Dnaja1, DnaJ homolog subfamily A member 1 in Rattus norvegicus [P63036]

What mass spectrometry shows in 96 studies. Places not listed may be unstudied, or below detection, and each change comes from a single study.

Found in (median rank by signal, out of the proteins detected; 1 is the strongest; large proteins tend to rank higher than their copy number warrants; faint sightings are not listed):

  INS-1 cells; rank 210 of 5000 (1 study)
  heart primordium; rank 510 of 7200 (1 study)
  RCS cells; rank 420 of 3400 (1 study)
  astrocytes; rank 470 of 3700 (1 study)
  primitive heart tube; rank 700 of 7100 (1 study)
  thymus; rank 540 of 3800 (1 study)
  INS-1E cells; rank 690 of 6300 (2 studies, 540 to 850)
  INS-1 832/13 cells; rank 530 of 3200 (1 study)
  cultured neuronal cells; rank 770 of 6300 (1 study)
  cortical neurons; rank 610 of 3300 (2 studies, 340 to 880)
  lateral septum; rank 670 of 3800 (1 study)
  prostate; rank 770 of 3900 (1 study)
  medial amygdala; rank 890 of 4500 (1 study)
  frontal cortex; rank 1000 of 5800 (2 studies, 910 to 1200)
  liver; rank 800 of 3300 (12 studies, middle half 690 to 1100)
  visual cortex; rank 640 of 1900 (1 study)
  brain; rank 840 of 3200 (9 studies, middle half 800 to 1500)
  spleen; rank 760 of 2600 (1 study)
  ovary; rank 740 of 2400 (1 study)
  spinal dorsal horn; rank 620 of 1700 (1 study)
  neurointermediate lobe of pituitary; rank 1400 of 7400 (2 studies)
  cardiomyocytes; rank 960 of 3500 (4 studies, 740 to 1200)
  testis; rank 910 of 3000 (4 studies, 520 to 1100)
  NR8383 cells; rank 1000 of 3600 (2 studies, 790 to 1200)
  PC12 cells; rank 1000 of 3600 (3 studies, 670 to 1500)
  spermatids; rank 1100 of 4200 (1 study)
  R28 cells; rank 1100 of 4200 (1 study)
  lung; rank 1300 of 5100 (3 studies, 1000 to 2000)
  neocortex; rank 1000 of 3300 (1 study)
  hippocampus; rank 1200 of 4200 (10 studies, middle half 990 to 1500)
  kidney tubules; rank 1400 of 5900 (1 study)
  ependymal cells; rank 630 of 1100 (1 study)
  spermatocytes; rank 1200 of 4300 (1 study)
  kidney; rank 1200 of 4000 (6 studies, 720 to 1700)
  right atrium; rank 1500 of 5700 (1 study)
  primary hepatocytes; rank 950 of 2200 (1 study)
  spinal cord; rank 1500 of 5500 (4 studies, 1200 to 3600)
  cardiac fibroblasts; rank 1100 of 2800 (1 study)
  bone marrow mesenchymal stromal cells; rank 1800 of 7300 (1 study)
  left atrium; rank 1600 of 5600 (1 study)
  glomerulus; rank 1700 of 6200 (1 study)
  C6 cells; rank 810 of 1300 (1 study)
  trigeminal ganglion; rank 1600 of 4800 (1 study)
  cerebral cortex; rank 1400 of 3900 (1 study)
  oligodendrocyte precursor cells; rank 1300 of 3400 (1 study)
  left ventricle; rank 1800 of 5400 (1 study)
  right ventricle; rank 1800 of 5300 (1 study)
  heart; rank 1600 of 4100 (8 studies, middle half 1400 to 2400)
  biotube graft; rank 1100 of 1600 (1 study)
  atrial cardiomyocytes; rank 1800 of 4400 (1 study)
  heart ventricle; rank 1200 of 2100 (1 study)
  submandibular gland; rank 1800 of 4700 (1 study)
  nucleus accumbens; rank 2200 of 5900 (2 studies, 2100 to 2300)
  Sertoli cells; rank 1900 of 4400 (1 study)
  medial prefrontal cortex; rank 2000 of 4500 (1 study)
  heart left ventricle; rank 1800 of 3600 (2 studies, 1600 to 1900)
  cardiomyocyte-neuron co-culture; rank 1600 of 2500 (1 study)

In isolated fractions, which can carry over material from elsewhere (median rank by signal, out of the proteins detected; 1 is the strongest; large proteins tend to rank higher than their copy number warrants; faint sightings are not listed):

  INS-1E cells, cytoplasm; rank 390 of 6800 (1 study)
  spermatids, manchette; rank 210 of 1700 (1 study)
  INS-1E cells, nucleus; rank 700 of 9300 (1 study)
  INS-1E cells, membranes; rank 790 of 9300 (1 study)
  cultured neurons, membranes; rank 500 of 2300 (1 study)
  hippocampus, synaptoneurosomes; rank 640 of 3800 (1 study)
  liver, microsomes; rank 780 of 5400 (1 study)
  brain, synaptic vesicles; rank 660 of 3200 (1 study)
  frontal cortex, synaptosomes; rank 1100 of 6700 (1 study)
  L6 myoblasts, membranes; rank 1400 of 6200 (1 study)

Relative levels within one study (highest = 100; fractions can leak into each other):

  liver 100, testis 68, kidney 49, brain 42, down to heart 11
  testis 100, kidney 60, lung 41, skeletal muscle 4
  fractions of INS-1E cells: cytoplasm 100, nucleus 53, whole 44, membranes 33

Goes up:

  hearts of young Sprague-Dawley rats, males and females pooled; doxorubicin vs saline: 1.6-fold (n=6)
  rat alveolar macrophage NR8383 cells; iE-DAP with CDX vs iE-DAP alone: 1.5-fold (n=4)

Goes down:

  rat RCS chondrosarcoma cells; Torin1 vs untreated, wild type: 1.8-fold (n=4)
  rat RCS chondrosarcoma cells; Torin1 vs untreated, Fam134a knockout: 1.9-fold (n=4)
  rat RCS chondrosarcoma cells; Torin1 vs untreated, Fam134a/b/c triple knockout: 1.7-fold (n=4)
  rat RCS chondrosarcoma cells; Torin1 vs untreated, Tex264 knockout: 1.8-fold (n=4)

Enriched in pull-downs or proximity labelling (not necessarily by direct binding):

  RFP-Trap pull-downs from neonatal rat ventricular myocytes; PDE3A1-mCherry pull-down vs mCherry alone: quantified only in PDE3A1 bait (n=3)

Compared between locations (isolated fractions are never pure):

  Rattus norvegicus brain; synaptic vesicle fraction vs synaptosome fraction: 1.6-fold lower (n=3)
  Rattus norvegicus; brain vs liver: 1.5-fold lower (n=3)
  Rattus norvegicus INS-1E cells; cytoplasm vs total lysate: 1.5-fold higher (n=3)
  Rattus norvegicus INS-1E cells; membrane fraction vs total lysate: 1.6-fold lower (n=3)
  Rattus norvegicus; kidney vs lung: 2.5-fold higher (n=8, technical repeats)
  Rattus norvegicus; kidney vs liver: 1.5-fold lower (n=3)
  Rattus norvegicus; liver vs brain: 2.2-fold higher (n=8, technical repeats)
  Rattus norvegicus; lung vs kidney: 1.6-fold lower (n=4)
  Rattus norvegicus; leg muscle vs kidney: 9.3-fold lower (n=4)
  Rattus norvegicus; testis vs kidney: 1.7-fold higher (n=4)